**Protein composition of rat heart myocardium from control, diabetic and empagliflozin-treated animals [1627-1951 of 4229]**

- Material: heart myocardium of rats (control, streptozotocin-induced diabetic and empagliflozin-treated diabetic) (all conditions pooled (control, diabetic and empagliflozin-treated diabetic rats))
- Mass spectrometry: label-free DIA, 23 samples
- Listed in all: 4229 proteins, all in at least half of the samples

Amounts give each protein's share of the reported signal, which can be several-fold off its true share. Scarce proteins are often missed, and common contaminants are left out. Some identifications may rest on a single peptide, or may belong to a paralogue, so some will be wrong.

- Ybx3 – Y-box-binding protein 3 | 15 ppm
- Chchd4 – Mitochondrial intermembrane space import and assembly protein 40 | 15 ppm
- Ppm1a – Protein phosphatase 1A | 15 ppm
- Cyp4b1 – Cytochrome P450 4B1 | 15 ppm
- Chp1 – Calcineurin B homologous protein 1 | 15 ppm
- Bag6 – Large proline-rich protein BAG6 | 15 ppm
- Mrps22 – Mitochondrial ribosomal protein S22 | 15 ppm
- Sdhaf2 – Succinate dehydrogenase assembly factor 2, mitochondrial | 15 ppm
- Ap2a1 – AP-2 complex subunit alpha | 15 ppm
- Pkn2 – protein kinase C | 15 ppm
- Mrps23 – Small ribosomal subunit protein mS23 | 15 ppm
- Sh3bgrl3 – SH3 domain-binding glutamic acid-rich-like protein 3 | 15 ppm
- Ppp2r2a – Serine/threonine-protein phosphatase 2A 55 kDa regulatory subunit B alpha isoform | 15 ppm
- Eml2 – Echinoderm microtubule-associated protein-like 2 | 15 ppm
- Fmnl1 – Formin-like 1 | 15 ppm, found in 17 of 23
- Rbmx – RNA-binding motif protein, X chromosome | 14 ppm
- Lasp1 – LIM and SH3 domain protein 1 | 14 ppm
- Fxr2 – Fxr2 protein | 14 ppm
- Nlrx1 – NLR family member X1 | 14 ppm
- Snrpd2 – Small nuclear ribonucleoprotein Sm D2 | 14 ppm
- Itih2 – Inter-alpha-trypsin inhibitor heavy chain 2 | 14 ppm
- Uqcc1 – Ubiquinol-cytochrome c reductase complex assembly factor 1 | 14 ppm
- Triap1 – TP53 regulated inhibitor of apoptosis 1 | 14 ppm, found in 20 of 23
- Mrps33 – Small ribosomal subunit protein mS33 | 14 ppm
- Apoc2 – Apolipoprotein C-II | 14 ppm
- Cdv3 – Protein CDV3 homolog | 14 ppm
- Dip2c – Disco-interacting protein 2 homolog C | 14 ppm
- Pex10 – Peroxisome biogenesis factor 10 | 14 ppm, found in 22 of 23
- Sh3bgrl – SH3 domain-binding glutamic acid-rich-like protein | 14 ppm
- Ppm1f – Protein phosphatase 1F | 14 ppm
- Cast – Calpastatin | 14 ppm
- Ddx6 – Probable ATP-dependent RNA helicase DDX6 | 14 ppm
- Rbpms – RNA-binding protein with multiple splicing | 14 ppm
- Dnajb6 – DnaJ homolog subfamily B member 6 | 14 ppm
- Spta1 – Spectrin alpha chain, erythrocytic 1 | 14 ppm
- Tbrg4 – FAST kinase domain-containing protein 4 | 14 ppm
- Timm17a – Mitochondrial import inner membrane translocase subunit Tim17-A | 14 ppm
- Cst3 – Cystatin-C | 14 ppm
- Timm17b – Translocase of inner mitochondrial membrane 17b | 14 ppm
- Mtch1 – Mitochondrial carrier homolog 1 | 14 ppm
- Vwa1 – von Willebrand factor A domain-containing protein 1 | 14 ppm
- Cap1 – Adenylyl cyclase-associated protein 1 | 14 ppm
- Mtfr1l – Mitochondrial fission regulator 1-like | 14 ppm
- Spg7 – Mitochondrial inner membrane m-AAA protease component paraplegin | 14 ppm
- Aimp1 – Aminoacyl tRNA synthetase complex-interacting multifunctional protein 1 | 14 ppm
- Szrd1 – SUZ RNA-binding domain-containing | 14 ppm, found in 22 of 23
- Tmod4 – Tropomodulin 4 | 14 ppm
- Ppp5c – Serine/threonine-protein phosphatase 5 | 14 ppm
- Nudt2 – Bis(5'-nucleosyl)-tetraphosphatase [asymmetrical] | 14 ppm
- Eif5 – Eukaryotic translation initiation factor 5 | 14 ppm
- Isoc2 – Isochorismatase domain-containing protein 2 | 14 ppm, found in 20 of 23
- Cnbp – CCHC-type zinc finger nucleic acid binding protein | 14 ppm
- Krt19 – Keratin, type I cytoskeletal 19 | 14 ppm, found in 14 of 23
- Itga5 – Integrin subunit alpha 5 | 14 ppm
- Mrps9 – Small ribosomal subunit protein uS9m | 14 ppm
- Dad1 – Dolichyl-diphosphooligosaccharide--protein glycosyltransferase subunit DAD1 | 14 ppm
- Pcyox1 – Prenylcysteine oxidase 1 | 14 ppm
- Cpped1 – Serine/threonine-protein phosphatase CPPED1 | 14 ppm
- C4b – Complement C4B | 14 ppm
- Pfdn5 – Prefoldin subunit 5 | 14 ppm
- Eif6 – Eukaryotic translation initiation factor 6 | 14 ppm
- Pdlim4 – PDZ and LIM domain protein 4 | 14 ppm
- Glrx – Glutaredoxin-1 | 14 ppm
- Map3k20 – Mitogen-activated protein kinase kinase kinase 20 | 14 ppm
- Nudt4 – Diphosphoinositol polyphosphate phosphohydrolase 2 | 14 ppm
- Rdx – Radixin | 14 ppm
- Caprin1 – Caprin-1 | 14 ppm
- Psmd4 – 26S proteasome non-ATPase regulatory subunit 4 | 14 ppm
- Ssr1 – Translocon-associated protein subunit alpha | 14 ppm
- Stom – Stomatin | 14 ppm
- Snx12 – Sorting nexin 12 | 14 ppm
- Tsr2 – Pre-rRNA-processing protein TSR2 homolog | 14 ppm
- Tex2 – Testis expressed 2 | 14 ppm, found in 22 of 23
- Uchl1 – Ubiquitin carboxyl-terminal hydrolase isozyme L1 | 14 ppm
- Cd99 – Cd99 protein | 14 ppm
- Fmc1 – Protein FMC1 homolog | 14 ppm
- Arpc5 – Actin-related protein 2/3 complex subunit 5 | 14 ppm
- Ube2k – Ubiquitin-conjugating enzyme E2K | 14 ppm
- Kras – GTPase KRas | 14 ppm
- Ntmt1 – N-terminal Xaa-Pro-Lys N-methyltransferase 1 | 14 ppm
- Uap1l1 – UDP-N-acetylhexosamine pyrophosphorylase-like protein 1 | 14 ppm
- Pptc7 – Protein phosphatase | 13 ppm
- Rpl3 – Large ribosomal subunit protein uL3 | 13 ppm
- Git2 – ARF GTPase-activating protein GIT2 | 13 ppm
- Ap2s1 – AP-2 complex subunit sigma | 13 ppm
- Lamtor5 – Ragulator complex protein LAMTOR5 | 13 ppm
- Phospho1 – Phosphoethanolamine/phosphocholine phosphatase | 13 ppm
- Gna11 – Guanine nucleotide-binding protein subunit alpha-11 | 13 ppm
- Xirp2 – Xin actin-binding repeat containing 2 | 13 ppm
- Cd1d – Antigen-presenting glycoprotein CD1d | 13 ppm
- A0A0G2K508 | 13 ppm
- A0A0G2JUX5 | 13 ppm
- Ndufaf6 – NADH dehydrogenase (ubiquinone) complex I, assembly factor 6 | 13 ppm
- Prpf19 – Pre-mRNA-processing factor 19 | 13 ppm
- Pir – Pirin | 13 ppm
- Armt1 – Damage-control phosphatase ARMT1 | 13 ppm
- Tmem14c – Transmembrane protein 14C | 13 ppm
- Ube2z – Ubiquitin-conjugating enzyme E2 Z | 13 ppm, found in 17 of 23
- Sdr39u1 – Short chain dehydrogenase/reductase family 39U, member 1 | 13 ppm
- Ide – Insulin-degrading enzyme | 13 ppm
- Sco1 – Sco1 protein | 13 ppm
- Tars1 – threonine--tRNA ligase | 13 ppm
- Sncg – Synuclein, gamma | 13 ppm
- Eif4e – Eukaryotic translation initiation factor 4E | 13 ppm
- Rpl28 – Large ribosomal subunit protein eL28 | 13 ppm
- Ap2a2 – AP-2 complex subunit alpha-2 | 13 ppm
- Strap – Serine-threonine kinase receptor-associated protein | 13 ppm
- Glrx3 – Glutaredoxin-3 | 13 ppm
- Mob4 – MOB-like protein phocein | 13 ppm
- Etf1 – Eukaryotic peptide chain release factor subunit 1 | 13 ppm
- D3ZB55 | 13 ppm
- Gmfb – Glia maturation factor beta | 13 ppm
- Cd9 – CD9 antigen | 13 ppm
- Card19 – Caspase recruitment domain-containing protein 19 | 13 ppm
- Comtd1 – Catechol-O-methyltransferase domain containing 1 | 13 ppm
- Coro1a – Coronin-1A | 13 ppm
- Lrrc20 – Leucine rich repeat containing 20 | 13 ppm
- Mtm1 – Myotubularin | 13 ppm
- Nmt1 – Glycylpeptide N-tetradecanoyltransferase 1 | 13 ppm
- Efhd2 – EF-hand domain-containing protein D2 | 13 ppm
- A0A0G2JZD1 | 13 ppm
- Uqcc2 – Ubiquinol-cytochrome-c reductase complex assembly factor 2 | 13 ppm
- ifitm3 – Interferon-induced transmembrane protein 3 | 13 ppm
- Map7d1 – MAP7 domain containing 1 | 13 ppm
- Czib – CXXC motif containing zinc binding protein | 13 ppm
- Anp32e – Acidic leucine-rich nuclear phosphoprotein 32 family member E | 13 ppm
- M0R919 | 13 ppm
- Arhgap35 – Rho GTPase-activating protein 35 | 13 ppm, found in 16 of 23
- Mcts1 – Malignant T-cell-amplified sequence 1 | 13 ppm
- Lrrc59 – Leucine-rich repeat-containing protein 59 | 13 ppm
- Parva – Alpha-parvin | 13 ppm
- Mars1 – Methionine--tRNA ligase, cytoplasmic | 13 ppm
- Tollip – Toll-interacting protein | 13 ppm
- Plin2 – Perilipin | 13 ppm
- Serpind1 – Heparin cofactor 2 | 13 ppm
- Actr2 – Actin-related protein 2 | 13 ppm
- Slc12a7 – Solute carrier family 12 member 7 | 13 ppm
- Stoml2 – Stomatin-like protein 2, mitochondrial | 13 ppm
- Gpsm1 – G-protein-signaling modulator 1 | 13 ppm
- Lsm3 – U6 snRNA-associated Sm-like protein LSm3 | 13 ppm
- Cyrib – Fam49b protein | 13 ppm
- Lgmn – Legumain | 13 ppm
- Ppm1b – Protein phosphatase 1B | 13 ppm
- Myef2 – Myelin expression factor 2 | 13 ppm
- Rab33b – small monomeric GTPase | 13 ppm
- D4A4P4 | 13 ppm
- Btf3l4 – Transcription factor BTF3 | 13 ppm
- Epdr1 – Mammalian ependymin-related protein 1 | 13 ppm
- Txndc5 – Thioredoxin domain-containing protein 5 | 13 ppm
- Ecpas – Ecm29 proteasome adaptor and scaffold | 13 ppm
- Cops7a – COP9 signalosome subunit 7A | 13 ppm
- Ehhadh – Peroxisomal bifunctional enzyme | 13 ppm
- Prpsap1 – Phosphoribosyl pyrophosphate synthase-associated protein 1 | 13 ppm
- B2RZ74 | 13 ppm
- Sarnp – SAP domain-containing ribonucleoprotein | 13 ppm
- Map6 – Microtubule-associated protein 6 | 13 ppm, found in 22 of 23
- Ivns1abp – Influenza virus NS1A binding protein | 13 ppm
- Lrrc39 – Leucine-rich repeat-containing protein 39 | 12 ppm
- Mrpl39 – Large ribosomal subunit protein mL39 | 12 ppm
- Pfn2 – Profilin-2 | 12 ppm
- Mbnl1 – Muscleblind-like splicing regulator 1 | 12 ppm
- Slc25a42 – Mitochondrial coenzyme A transporter SLC25A42 | 12 ppm
- Psmb10 – Proteasome subunit beta type-10 | 12 ppm, found in 22 of 23
- Bcl2l13 – Bcl2-like 13 | 12 ppm
- Cdipt – CDP-diacylglycerol--inositol 3-phosphatidyltransferase | 12 ppm
- Ptbp1 – Polypyrimidine tract-binding protein 1 | 12 ppm
- Wars1 – Tryptophan--tRNA ligase, cytoplasmic | 12 ppm
- Napg – Gamma-soluble NSF attachment protein | 12 ppm
- Mrps18a – Mitochondrial ribosomal protein S18A | 12 ppm, found in 21 of 23
- Mpdu1 – Mannose-P-dolichol utilization defect 1 protein | 12 ppm
- Ssbp1 – Single-stranded DNA-binding protein, mitochondrial | 12 ppm
- Smpd1 – Sphingomyelin phosphodiesterase | 12 ppm, found in 22 of 23
- Ppme1 – Protein phosphatase methylesterase 1 | 12 ppm
- Camk2g – Ca+2/calmodulin-dependent protein kinase II gamma | 12 ppm
- Icam2 – Intercellular adhesion molecule 2 | 12 ppm
- Fxn – Frataxin, mitochondrial | 12 ppm
- Gng11 – Guanine nucleotide-binding protein G(I)/G(S)/G(O) subunit gamma-11 | 12 ppm
- Pin1 – Peptidyl-prolyl cis-trans isomerase | 12 ppm
- Upf3b – UPF3B, regulator of nonsense mediated mRNA decay | 12 ppm
- Snx5 – Sorting nexin-5 | 12 ppm
- Dctn5 – Dynactin subunit 5 | 12 ppm
- Trim63 – E3 ubiquitin-protein ligase TRIM63 | 12 ppm, found in 14 of 23
- Mrpl35 – Large ribosomal subunit protein bL35m | 12 ppm
- Ctnnd1 – Catenin delta 1 | 12 ppm
- Dhx9 – RNA helicase | 12 ppm
- Cdnf – Cerebral dopamine neurotrophic factor | 12 ppm
- Ppp1r3d – Protein phosphatase 1 regulatory subunit | 12 ppm
- A0A0G2K8L9 | 12 ppm
- Cmc2 – COX assembly mitochondrial protein | 12 ppm
- Taco1 – Translational activator of cytochrome c oxidase 1 | 12 ppm
- Pecam1 – Platelet endothelial cell adhesion molecule | 12 ppm
- Pttg1ip – Pituitary tumor-transforming gene 1 protein-interacting protein | 12 ppm, found in 22 of 23
- Ensa – Alpha-endosulfine | 12 ppm
- Gsdmd – Gasdermin D | 12 ppm
- Trim55 – Tripartite motif-containing protein 55 | 12 ppm
- Thbd – Thrombomodulin | 12 ppm
- Csnk2a1 – Casein kinase II subunit alpha | 12 ppm
- Ubl5 – Ubiquitin-like protein 5 | 12 ppm
- Wars2 – tryptophan--tRNA ligase | 12 ppm
- Dock7 – Dedicator of cytokinesis 7 | 12 ppm
- Rnf2 – E3 ubiquitin-protein ligase RING2 | 12 ppm, found in 20 of 23
- Clpx – ATP-dependent clpX-like chaperone, mitochondrial | 12 ppm
- Cox18 – Cytochrome c oxidase assembly factor COX18 | 12 ppm
- Tra2b – Transformer-2 protein homolog beta | 12 ppm
- Dcxr – L-xylulose reductase | 12 ppm
- Dpysl3 – Dihydropyrimidinase-related protein 3 | 12 ppm
- Usp7 – Ubiquitin carboxyl-terminal hydrolase 7 | 12 ppm
- Fdxr – NADPH:adrenodoxin oxidoreductase, mitochondrial | 12 ppm
- Sec24c – SEC24 homolog C, COPII coat complex component | 12 ppm
- Q3B8R7 | 12 ppm
- Nln – Neurolysin, mitochondrial | 12 ppm
- Q5U2U8 | 12 ppm, found in 20 of 23
- Prkcsh – Glucosidase 2 subunit beta | 12 ppm
- Rala – Ras-related protein Ral-A | 12 ppm
- M0RBK4 | 12 ppm
- Scamp3 – Secretory carrier-associated membrane protein | 12 ppm
- Saa4 – Serum amyloid A protein | 12 ppm
- Dsc2 – Desmocollin 2 | 12 ppm
- Atp6v1e1 – V-type proton ATPase subunit E 1 | 12 ppm
- Hdgfl3 – Hepatoma-derived growth factor-related protein 3 | 12 ppm
- Blmh – Bleomycin hydrolase | 12 ppm
- Pycr3 – Pyrroline-5-carboxylate reductase 3 | 12 ppm
- Igkvl15 – Immunoglobulin kappa variable like 15 | 12 ppm, found in 22 of 23
- Lactb – Serine beta-lactamase-like protein LACTB, mitochondrial | 12 ppm
- Sync – Syncoilin, intermediate filament protein | 12 ppm
- Ppp1ca – Serine/threonine-protein phosphatase PP1-alpha catalytic subunit | 12 ppm
- Emc6 – ER membrane protein complex subunit 6 | 12 ppm, found in 21 of 23
- Pabpc1 – Polyadenylate-binding protein 1 | 11 ppm
- Cyth1 – Cytohesin-1 | 11 ppm
- Ube2d1 – Ubiquitin-conjugating enzyme E2 D1 | 11 ppm
- Hm13 – MCTS family member 2 | 11 ppm
- Sf1 – Splicing factor 1 | 11 ppm
- Mapk1 – Mitogen-activated protein kinase 1 | 11 ppm
- Cmc1 – C-x(9)-C motif containing 1 | 11 ppm
- Acot11 – Acyl-coenzyme A thioesterase 11 | 11 ppm
- Calu – Calumenin | 11 ppm
- Csrp1 – Cysteine and glycine-rich protein 1 | 11 ppm
- Bag2 – BAG family molecular chaperone regulator 2 | 11 ppm
- Vps28 – Vacuolar protein sorting-associated protein 28 homolog | 11 ppm
- Flii – Protein flightless-1 homolog | 11 ppm
- Atox1 – Copper transport protein ATOX1 | 11 ppm
- Osgepl1 – tRNA N6-adenosine threonylcarbamoyltransferase, mitochondrial | 11 ppm
- Dusp23 – Dual specificity protein phosphatase 23 | 11 ppm
- Ank1 – Ankyrin 1 | 11 ppm
- Akap2 – A-kinase anchor protein 2 | 11 ppm
- Lsm12 – LSM12 homolog | 11 ppm
- Hnrnpf – Heterogeneous nuclear ribonucleoprotein F | 11 ppm
- Ccz1 – CCZ1 homolog, vacuolar protein trafficking and biogenesis associated | 11 ppm
- Actr10 – Actin-related protein 10 | 11 ppm
- Stub1 – E3 ubiquitin-protein ligase CHIP | 11 ppm
- Slc44a2 – Choline transporter-like protein 2 | 11 ppm
- Spcs2 – Signal peptidase complex subunit 2 | 11 ppm
- Ipo7 – Importin 7 | 11 ppm
- Pfkl – ATP-dependent 6-phosphofructokinase, liver type | 11 ppm
- Eif3e – Eukaryotic translation initiation factor 3 subunit E | 11 ppm
- Ctsh – Pro-cathepsin H | 11 ppm
- Eps15l1 – Epidermal growth factor receptor substrate 15-like 1 | 11 ppm
- Dync1i2 – Cytoplasmic dynein 1 intermediate chain 2 | 11 ppm
- Mrpl46 – Large ribosomal subunit protein mL46 | 11 ppm
- Sf3b3 – Splicing factor 3B subunit 3 | 11 ppm
- Zfp516 – Zinc finger protein 516 | 11 ppm
- Steap4 – Metalloreductase STEAP4 | 11 ppm
- Mtif2 – Translation initiation factor IF-2, mitochondrial | 11 ppm
- Armc1 – Armadillo repeat-containing protein 1 | 11 ppm
- Ppp1r13l – Protein phosphatase 1, regulatory subunit 13 like | 11 ppm
- Rcc2 – Protein RCC2 | 11 ppm
- Nek7 – Serine/threonine-protein kinase Nek7 | 11 ppm
- Vps4a – Vacuolar protein sorting-associated protein 4A | 11 ppm
- Myo18a – Myosin XVIIIa | 11 ppm
- Pank4 – 4'-phosphopantetheine phosphatase | 11 ppm
- Dctn4 – Dynactin subunit 4 | 11 ppm
- Dcakd – Dephospho-CoA kinase domain-containing protein | 11 ppm
- Pfkp – ATP-dependent 6-phosphofructokinase, platelet type | 11 ppm
- Memo1 – Protein MEMO1 | 11 ppm
- Pdap1 – 28 kDa heat- and acid-stable phosphoprotein | 11 ppm
- Tmt1a – Thiol methyltransferase 1A | 11 ppm
- Ilkap – Integrin-linked kinase-associated serine/threonine phosphatase 2C | 11 ppm
- Bpifa3 – BPI fold containing family A, member 3 | 11 ppm, found in 22 of 23
- Denr – Density-regulated protein | 11 ppm
- Nqo2 – Ribosyldihydronicotinamide dehydrogenase [quinone] | 11 ppm
- Pc – Pyruvate carboxylase, mitochondrial | 11 ppm
- Celf2 – CUGBP Elav-like family member 2 | 11 ppm
- Lypla2 – Acyl-protein thioesterase 2 | 11 ppm
- Rab3a – Ras-related protein Rab-3A | 11 ppm
- Fhit – Bis(5'-adenosyl)-triphosphatase | 11 ppm
- Trabd – TraB domain containing | 11 ppm
- Atxn10 – Ataxin-10 | 11 ppm
- Guf1 – GTP binding elongation factor GUF1 | 11 ppm, found in 22 of 23
- Prmt5 – Protein arginine N-methyltransferase 5 | 11 ppm
- Hdhd2 – Haloacid dehalogenase-like hydrolase domain-containing protein 2 | 11 ppm
- Gimap4 – GTPase IMAP family member 4 | 11 ppm
- Hddc2 – 5'-deoxynucleotidase HDDC2 | 11 ppm
- Tmem242 – Transmembrane protein 242 | 11 ppm
- Fblim1 – Filamin-binding LIM protein 1 | 11 ppm
- Mrpl48 – Mitochondrial ribosomal protein L48 | 11 ppm
- Q5VLR5 | 11 ppm
- Palm – Paralemmin-1 | 11 ppm
- Dync1li2 – Cytoplasmic dynein 1 light intermediate chain 2 | 11 ppm
- Cnpy2 – Canopy FGF signaling regulator 2 | 11 ppm
- Matr3 – Matrin-3 | 11 ppm
- Pex3 – Peroxisomal biogenesis factor 3 | 11 ppm
- Ssr3 – Translocon-associated protein subunit gamma | 11 ppm
- Itih1 – Inter-alpha-trypsin inhibitor heavy chain H1 | 11 ppm
- Cul1 – Cullin-1 | 11 ppm
- Esyt1 – Extended synaptotagmin-1 | 11 ppm
- Stat3 – Signal transducer and activator of transcription 3 | 11 ppm
- Hnrnpul2 – Heterogeneous nuclear ribonucleoprotein U-like 2 | 11 ppm
- Lpl – Lipoprotein lipase | 11 ppm
- Ly6c – Ly6-C antigen | 11 ppm
- Rhot2 – Mitochondrial Rho GTPase 2 | 11 ppm
- Eif4a3 – Eukaryotic initiation factor 4A-III | 11 ppm
- Cpa3 – Mast cell carboxypeptidase A | 11 ppm
- Capn1 – Calpain-1 catalytic subunit | 11 ppm
- Tmem186 – Transmembrane protein 186 | 11 ppm
- Zc3h14 – Zinc finger CCCH domain-containing protein 14 | 11 ppm, found in 16 of 23
- C8a – Complement C8 alpha chain | 11 ppm
- Nucb1 – Nucleobindin-1 | 11 ppm
- Lamtor3 – Ragulator complex protein LAMTOR3 | 11 ppm
- Thnsl2 – Threonine synthase-like 2 | 11 ppm
- Cotl1 – Coactosin-like protein | 11 ppm
- Tmed9 – Transmembrane emp24 domain-containing protein 9 | 11 ppm
- Mrrf – Ribosome-recycling factor, mitochondrial | 10 ppm
- Ndufaf2 – NADH:ubiquinone oxidoreductase complex assembly factor 2 | 10 ppm
- Mtpn – Myotrophin | 10 ppm
- Plpp7 – Inactive phospholipid phosphatase 7 | 10 ppm, found in 13 of 23